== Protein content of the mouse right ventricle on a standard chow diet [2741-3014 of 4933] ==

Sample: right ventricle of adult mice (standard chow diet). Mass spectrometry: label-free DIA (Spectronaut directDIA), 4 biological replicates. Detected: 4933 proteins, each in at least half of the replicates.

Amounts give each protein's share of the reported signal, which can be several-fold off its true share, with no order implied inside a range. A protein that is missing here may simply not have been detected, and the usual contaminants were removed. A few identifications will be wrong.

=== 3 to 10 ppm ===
Aars2 (Alanine--tRNA ligase, mitochondrial) [Q14CH7]; Abhd12 (Lysophosphatidylserine lipase ABHD12) [Q99LR1]; Abhd5 (1-acylglycerol-3-phosphate O-acyltransferase ABHD5) [Q9DBL9]; Ablim3 (Actin-binding LIM protein 3) [Q69ZX8]; Acss2 (Propionate--CoA ligase) [A2AQN4]; Adam9 (Disintegrin and metalloproteinase domain-containing protein 9) [Q61072]; Adcy6 (Adenylate cyclase type 6) [Q01341]; Agps (Alkyldihydroxyacetonephosphate synthase, peroxisomal) [Q8C0I1]; Aifm2 (Ferroptosis suppressor protein 1) [Q8BUE4]; Aip (AH receptor-interacting protein) [O08915]; Akap6 (A kinase anchor protein 6) [E9Q9K8]; Akt2 (RAC-beta serine/threonine-protein kinase) [Q60823]; Alg13 (UDP-N-acetylglucosamine transferase subunit ALG13) [Q9D8C3]; Alpk3 (Alpha-protein kinase 3) [Q924C5]; Ap3m1 (AP-3 complex subunit mu-1) [Q9JKC8]; Aplp2 (Amyloid beta precursor-like protein 2) [Q60709]; Apod (Apolipoprotein D) [P51910]; Aprt (Adenine phosphoribosyltransferase) [P08030]; Arglu1 (Arginine and glutamate-rich protein 1) [Q3UL36]; Asb15 (Ankyrin repeat and SOCS box protein 15) [Q8VHS6]; Asb2 (Ankyrin repeat and SOCS box protein 2) [Q8K0L0]; Atl2 (Atlastin-2) [Q6PA06].
Atl3 (Atlastin-3) [Q91YH5]; Atxn2l (Ataxin-2-like protein) [Q7TQH0]; Babam1 (BRISC and BRCA1-A complex member 1) [Q3UI43]; Bag5 (BAG family molecular chaperone regulator 5) [Q8CI32]; Bax (BCL2-associated X protein) [A0A1B0GTA4]; Birc6 (Dual E2 ubiquitin-conjugating enzyme/E3 ubiquitin-protein ligase BIRC6) [O88738]; Bles03 (UPF0696 protein C11orf68 homolog) [Q8VD62]; Bola2 (BolA-like protein 2) [Q8BGS2]; Bzw1 (eIF5-mimic protein 2) [Q9CQC6]; Cad (Multifunctional protein CAD) [B2RQC6]; Cbr3 (Carbonyl reductase [NADPH] 3) [Q8K354]; Ccdc124 (Coiled-coil domain-containing protein 124) [Q9D8X2]; Cd99l2 (CD99 antigen-like protein 2) [Q8BIF0]; Cdc42ep1 (CDC42 effector protein 1) [A0A0R4J0S1]; Cdnf (Cerebral dopamine neurotrophic factor) [Q8CC36]; Ces1c (Carboxylesterase 1C) [P23953]; Chmp3 (Charged multivesicular body protein 3) [Q9CQ10]; Chtop (Chromatin target of PRMT1 protein) [Q9CY57]; Cirbp (Cold-inducible RNA-binding protein) [P60824]; Clns1a (Methylosome subunit pICln) [Q923F1]; Cnn1 (Calponin-1) [Q08091]; Cnst (Consortin) [Q8CBC4].
Coa5 (Cytochrome c oxidase assembly factor 5) [Q99M07]; Cog6 (Conserved oligomeric Golgi complex subunit 6) [Q8R3I3]; Col4a4 (Collagen alpha-4(IV) chain) [Q9QZR9]; Commd10 (COMM domain-containing protein 10) [Q8JZY2]; Commd9 (COMM domain-containing protein 9) [Q8K2Q0]; Copz1 (Coatomer subunit zeta-1) [P61924]; Cpq (Carboxypeptidase Q) [Q9WVJ3]; Cpsf6 (Cleavage and polyadenylation specificity factor subunit 6) [Q6NVF9]; Ctsa (Lysosomal protective protein) [P16675]; Cyp27a1 (Sterol 26-hydroxylase, mitochondrial) [Q9DBG1]; Cyp2d22 (Cytochrome P450) [Q9JKY7]; D2hgdh (D-2-hydroxyglutarate dehydrogenase, mitochondrial) [Q8CIM3]; Dcaf11 (DDB1- and CUL4-associated factor 11) [Q91VU6]; Dcaf8 (DDB1- and CUL4-associated factor 8) [Q8N7N5]; Dcun1d1 (DCN1-like protein 1) [Q9QZ73]; Ddx23 (RNA helicase) [D3Z0M9]; Dennd10 (DENN domain-containing protein 10) [Q9D8N2]; Dnajb5 (DnaJ homolog subfamily B member 5) [O89114]; Dnajc5 (DnaJ homolog subfamily C member 5) [P60904]; Dpy30 (Protein dpy-30 homolog) [Q99LT0]; Eef1akmt1 (EEF1A lysine methyltransferase 1) [Q9CY45]; Eif2b2 (Translation initiation factor eIF2B subunit beta) [Q99LD9].
Eif2s3y (Eukaryotic translation initiation factor 2 subunit 3, Y-linked) [Q9Z0N2]; Eif4e3 (Eukaryotic translation initiation factor 4E type 3) [Q9DBB5]; Emc3 (ER membrane protein complex subunit 3) [Q99KI3]; Emc8 (ER membrane protein complex subunit 8) [O70378]; Endod1 (Endonuclease domain-containing 1 protein) [Q8C522]; Enpep (Glutamyl aminopeptidase) [P16406]; Exoc2 (Exocyst complex component 2) [Q9D4H1]; Fam98a (Protein FAM98A) [Q3TJZ6]; Fbxo22 (F-box only protein 22) [Q78JE5]; Fdps (Farnesyl pyrophosphate synthase) [Q920E5]; Filip1 (Filamin-A-interacting protein 1) [Q9CS72]; Fkbp10 (Peptidyl-prolyl cis-trans isomerase FKBP10) [Q61576]; Fkbp9 (Peptidyl-prolyl cis-trans isomerase FKBP9) [Q9Z247]; Foxred1 (FAD-dependent oxidoreductase domain-containing protein 1) [Q3TQB2]; Fyttd1 (UAP56-interacting factor) [Q91Z49]; G6pdx (Glucose-6-phosphate 1-dehydrogenase X) [Q00612]; Gab1 (GRB2-associated-binding protein 1) [Q9QYY0]; Gar1 (H/ACA ribonucleoprotein complex subunit 1) [Q9CY66]; Gca (Grancalcin) [Q8VC88]; Gclm (Glutamate--cysteine ligase regulatory subunit) [O09172]; Gfod1 (Glucose-fructose oxidoreductase domain-containing protein 1) [Q3UHD2]; Gfus (GDP-L-fucose synthase) [P23591].
Gga2 (ADP-ribosylation factor-binding protein GGA2) [Q6P5E6]; Git2 (GIT ArfGAP 2) [E9PVA6]; Glrx2 (Glutaredoxin-2, mitochondrial) [Q923X4]; Gmppb (Mannose-1-phosphate guanylyltransferase catalytic subunit beta) [Q8BTZ7]; Gng2 (Guanine nucleotide-binding protein G(I)/G(S)/G(O) subunit gamma-2) [P63213]; Gpx8 (Probable glutathione peroxidase 8) [Q9D7B7]; Gstt2 (Glutathione S-transferase theta-2) [Q61133]; Gtf2i (General transcription factor II-I) [Q9ESZ8]; H2-Q10 (H-2 class I histocompatibility antigen, Q10 alpha chain) [P01898]; Hacd3 (Very-long-chain (3R)-3-hydroxyacyl-CoA dehydratase 3) [Q8K2C9]; Hcfc1 (Host cell factor 1) [Q61191]; Hdac2 (Histone deacetylase 2) [P70288]; Hddc2 (5'-deoxynucleotidase HDDC2) [Q3SXD3]; Hemk2 (Methyltransferase HEMK2) [Q6SKR2]; Hexb (Beta-hexosaminidase subunit beta) [P20060]; Homer2 (Homer protein homolog 2) [Q9QWW1]; Hook3 (Protein Hook homolog 3) [Q8BUK6]; Hypk (Huntingtin-interacting protein K) [Q9CR41]; Icam2 (Intercellular adhesion molecule 2) [P35330]; Igkv17-127 (Immunoglobulin kappa variable 17-127) [A0A075B5J9]; Igkv5-39 (Immunoglobulin kappa variable 5-39) [A0A075B5M7]; Itga5 (Integrin alpha-5) [P11688].
Itih3 (Inter-alpha-trypsin inhibitor heavy chain H3) [Q61704]; Itm2b (Integral membrane protein 2B) [O89051]; Itpkb (Kinase) [B2RXC2]; Kif5c (Kinesin heavy chain isoform 5C) [P28738]; Kpna6 (Importin subunit alpha-7) [O35345]; Krt19 (Keratin, type I cytoskeletal 19) [P19001]; Lamtor3 (Ragulator complex protein LAMTOR3) [O88653]; Lmod3 (Leiomodin-3) [E9QA62]; Lrrc1 (Leucine-rich repeat-containing protein 1) [Q80VQ1]; Lsm7 (U6 snRNA-associated Sm-like protein LSm7) [Q9CQQ8]; Ltbp1 (Latent-transforming growth factor beta-binding protein 1) [Q8CG19]; Lyz2 (Lysozyme C-2) [P08905]; M6pr (Cation-dependent mannose-6-phosphate receptor) [P24668]; Magohb (Mago homolog B, exon junction complex core component) [A0A023T778]; Man2c1 (Alpha-mannosidase 2C1) [Q91W89]; Map1s (Microtubule-associated protein 1S) [Q8C052]; Map2k3 (Dual specificity mitogen-activated protein kinase kinase 3) [O09110]; Matr3 (Matrin-3) [Q8K310]; Mettl26 (Methyltransferase-like 26) [Q9DCS2]; Mkrn2 (E3 ubiquitin-protein ligase makorin-2) [Q9ERV1]; Mob1a (MOB kinase activator 1A) [Q921Y0]; Mrpl30 (Large ribosomal subunit protein uL30m) [Q9D7N6].
Mrpl42 (Large ribosomal subunit protein mL42) [Q9CPV3]; Mrpl48 (Mitochondrial ribosomal protein L48) [A0A140LHT6]; Mrpl51 (Large ribosomal subunit protein mL51) [Q9CPY1]; Mta2 (Metastasis-associated protein MTA2) [Q9R190]; Mtg1 (Mitochondrial ribosome-associated GTPase 1) [Q8R2R6]; Mtor (Serine/threonine-protein kinase mTOR) [Q9JLN9]; Mtrf1l (Peptide chain release factor 1-like, mitochondrial) [Q8BJU9]; Mup20 (Major urinary protein 20) [Q5FW60]; Mxra7 (Matrix-remodeling-associated protein 7) [Q9CZH7]; Myo1b (Unconventional myosin-Ib) [P46735]; Myof (Myoferlin) [Q69ZN7]; Naa20 (N-alpha-acetyltransferase 20) [P61600]; Naa50 (N-alpha-acetyltransferase 50) [Q6PGB6]; Nck1 (SH2/SH3 adapter protein Nck1) [Q99M51]; Ncln (BOS complex subunit NCLN) [Q8VCM8]; Nek9 (Serine/threonine-protein kinase Nek9) [Q8K1R7]; Niban1 (Protein Niban 1) [Q3UW53]; Nme3 (Nucleoside diphosphate kinase 3) [Q9WV85]; Npc1 (NPC intracellular cholesterol transporter 1) [O35604]; Nrp1 (Neuropilin-1) [P97333]; Nt5c1a (Cytosolic 5'-nucleotidase 1A) [A3KFX0]; Nudt16 (U8 snoRNA-decapping enzyme) [Q6P3D0].
Nudt9 (ADP-ribose pyrophosphatase, mitochondrial) [Q8BVU5]; Nup205 (Nucleoporin 205) [B9EJ54]; Osbpl1a (Oxysterol-binding protein-related protein 1) [Q91XL9]; Osbpl8 (Oxysterol-binding protein-related protein 8) [B9EJ86]; P4ha1 (Prolyl 4-hydroxylase subunit alpha-1) [Q60715]; Pam (Peptidyl-glycine alpha-amidating monooxygenase) [P97467]; Pbxip1 (Pre-B-cell leukemia transcription factor-interacting protein 1) [Q3TVI8]; Pef1 (Peflin) [Q8BFY6]; Pex14 (Peroxisomal membrane protein PEX14) [Q9R0A0]; Pex16 (Peroxisomal membrane protein PEX16) [Q91XC9]; Pfdn4 (Prefoldin subunit 4) [E9Q6U4]; Pfkfb1 (6-phosphofructo-2-kinase/fructose-2,6-bisphosphatase 1) [P70266]; Pigs (GPI-anchor transamidase component PIGS) [Q6PD26]; Pip4p2 (Type 2 phosphatidylinositol 4,5-bisphosphate 4-phosphatase) [Q9CZX7]; Plbd2 (Putative phospholipase B-like 2) [Q3TCN2]; Plcb4 (1-phosphatidylinositol 4,5-bisphosphate phosphodiesterase) [Q91UZ1]; Pltp (Phospholipid transfer protein) [P55065]; Polr2b (DNA-directed RNA polymerase II subunit RPB2) [Q8CFI7]; Pon1 (Serum paraoxonase/arylesterase 1) [P52430]; Ppic (Peptidyl-prolyl cis-trans isomerase C) [P30412]; Ppm1f (Protein phosphatase 1F) [Q8CGA0]; Ppp2r5c (Serine/threonine-protein phosphatase 2A 56 kDa regulatory subunit gamma isoform) [Q60996].
Ppp2r5d (Serine/threonine-protein phosphatase 2A 56 kDa regulatory subunit) [Q7TNL5]; Ppp6c (Serine/threonine-protein phosphatase 6 catalytic subunit) [Q9CQR6]; Prkca (Protein kinase C) [Q4VA93]; Prkd2 (Serine/threonine-protein kinase D2) [Q8BZ03]; Prpf8 (Pre-mRNA-processing-splicing factor 8) [Q99PV0]; Ptcd2 (Pentatricopeptide repeat-containing protein 2, mitochondrial) [Q8R3K3]; Ptgfrn (Prostaglandin F2 receptor negative regulator) [Q9WV91]; Ptgs1 (Prostaglandin G/H synthase 1) [P22437]; Ptrhd1 (Putative peptidyl-tRNA hydrolase PTRHD1) [D3Z4S3]; Rab24 (Ras-related protein Rab-24) [P35290]; Rab3ip (Rab-3A-interacting protein) [Q68EF0]; Rab8a (Ras-related protein Rab-8A) [P55258]; Rab8b (Ras-related protein Rab-8B) [P61028]; Rabif (Guanine nucleotide exchange factor MSS4) [Q91X96]; Ranbp2 (E3 SUMO-protein ligase RanBP2) [Q9ERU9]; Rbbp4 (Histone-binding protein RBBP4) [Q60972]; Rbm20 (RNA-binding protein 20) [Q3UQS8]; Rbm25 (RNA-binding protein 25) [B2RY56]; Rbpms2 (RNA-binding protein with multiple splicing 2) [Q8VC52]; Rcn1 (Reticulocalbin-1) [Q05186]; Rcn2 (Reticulocalbin-2) [Q8BP92]; Relch (RAB11-binding protein RELCH) [Q148V7].
Retn (Resistin) [Q99P87]; Rgcc (Regulator of cell cycle RGCC) [Q9DBX1]; Rnf213 (E3 ubiquitin-protein ligase RNF213) [E9Q555]; Rpe (Ribulose-phosphate 3-epimerase) [Q8VEE0]; Sae1 (SUMO-activating enzyme subunit 1) [Q9R1T2]; Safb (Scaffold attachment factor B1) [D3YXK2]; Samd4a (Protein Smaug homolog 1) [Q8CBY1]; Sbds (Ribosome maturation protein SBDS) [P70122]; Scn7a (Sodium channel protein type 7 subunit alpha) [B1AYL1]; Scyl2 (SCY1-like protein 2) [Q8CFE4]; Sdcbp (Syntenin-1) [O08992]; Sec11a (Signal peptidase complex catalytic subunit SEC11A) [Q9R0P6]; Sec63 (Translocation protein SEC63 homolog) [Q8VHE0]; Sel1l (Protein sel-1 homolog 1) [Q9Z2G6]; Serpina6 (Corticosteroid-binding globulin) [Q06770]; Sirt4 (NAD-dependent protein lipoamidase sirtuin-4, mitochondrial) [Q8R216]; Slain2 (SLAIN motif-containing protein 2) [Q8CI08]; Slc12a4 (Solute carrier family 12 member 4) [Q9JIS8]; Slc25a24 (Mitochondrial adenyl nucleotide antiporter SLC25A24) [Q8BMD8]; Slc25a34 (Solute carrier family 25 member 34) [A2ADF7]; Slc25a40 (Mitochondrial glutathione transporter SLC25A40) [Q8BGP6]; Slc44a1 (Choline transporter-like protein 1) [Q6X893].
Slc9a6 (Sodium/hydrogen exchanger 6) [A1L3P4]; Smco1 (Single-pass membrane and coiled-coil domain-containing protein 1) [Q8CEZ1]; Smim26 (Gene model 561, (NCBI)) [Q3V460]; Smyd2 (N-lysine methyltransferase SMYD2) [Q8R5A0]; Snrpa (U1 small nuclear ribonucleoprotein A) [Q62189]; Snrpa1 (U2 small nuclear ribonucleoprotein A') [P57784]; Snrpc (U1 small nuclear ribonucleoprotein C) [Q62241]; Snw1 (SNW domain-containing protein 1) [Q9CSN1]; Snx27 (Sorting nexin-27) [Q3UHD6]; Sparc (SPARC) [P07214]; Spart (Spartin) [Q8R1X6]; Spcs1 (Signal peptidase complex subunit 1) [A0A2I3BRW0]; Spcs3 (Signal peptidase complex subunit 3) [Q6ZWQ7]; Sqstm1 (Sequestosome-1) [Q64337]; Sra1 (Steroid receptor RNA activator 1) [Q80VJ2]; Srm (Spermidine synthase) [Q64674]; Srp14 (Signal recognition particle 14 kDa protein) [P16254]; Srpra (Signal recognition particle receptor subunit alpha) [Q9DBG7]; Srrm2 (Serine/arginine repetitive matrix protein 2) [Q8BTI8]; Srsf10 (Serine/arginine-rich splicing factor 10) [Q9R0U0]; Stat1 (Signal transducer and activator of transcription 1) [P42225]; Stat2 (Signal transducer and activator of transcription 2) [Q9WVL2].
Stx4 (Syntaxin-4) [P70452]; Stx8 (Syntaxin-8) [O88983]; Stxbp3 (Syntaxin-binding protein 3) [Q60770]; Tamm41 (Phosphatidate cytidylyltransferase, mitochondrial) [Q3TUH1]; Tcea1 (Transcription elongation factor A protein 1) [P10711]; Thoc2 (THO complex subunit 2) [B1AZI6]; Tial1 (Nucleolysin TIAR) [P70318]; Tmem41b (Transmembrane protein 41B) [Q8K1A5]; Tnfaip8 (Tumor necrosis factor alpha-induced protein 8) [Q921Z5]; Trappc1 (Trafficking protein particle complex subunit 1) [Q5NCF2]; Trappc9 (Trafficking protein particle complex subunit 9) [Q3U0M1]; Trmt112 (Multifunctional methyltransferase subunit TRM112-like protein) [Q9DCG9]; Tspan9 (Tetraspanin-9) [Q8BJU2]; Tubb1 (Tubulin beta-1 chain) [A2AQ07]; Txndc15 (Thioredoxin domain-containing protein 15) [Q6P6J9]; Txndc9 (Thioredoxin domain-containing protein 9) [Q9CQ79]; Ubap2l (Ubiquitin-associated protein 2-like) [Q80X50]; Ube2i (SUMO-conjugating enzyme UBC9) [P63280]; Ube2z (Ubiquitin-conjugating enzyme E2 Z) [Q3UE37]; Ubfd1 (Ubiquitin domain-containing protein UBFD1) [Q78JW9]; Ubtf (Upstream binding transcription factor, RNA polymerase I) [A2AWT5]; Uck2 (uridine/cytidine kinase) [A0A0A6YXG9].
Umps (Uridine 5'-monophosphate synthase) [P13439]; Uqcc3 (Ubiquinol-cytochrome-c reductase complex assembly factor 3) [Q8K2T4]; Usp24 (Ubiquitin carboxyl-terminal hydrolase 24) [B1AY13]; Vasp (Vasodilator-stimulated phosphoprotein) [P70460]; Vcan (Versican core protein) [Q62059]; Vps18 (Vacuolar protein sorting-associated protein 18 homolog) [Q8R307]; Vps25 (Vacuolar protein-sorting-associated protein 25) [Q9CQ80]; Vps37c (Vacuolar protein sorting-associated protein 37C) [Q8R105]; Vps39 (Vam6/Vps39-like protein) [Q8R5L3]; Wnk1 (Serine/threonine-protein kinase WNK1) [P83741].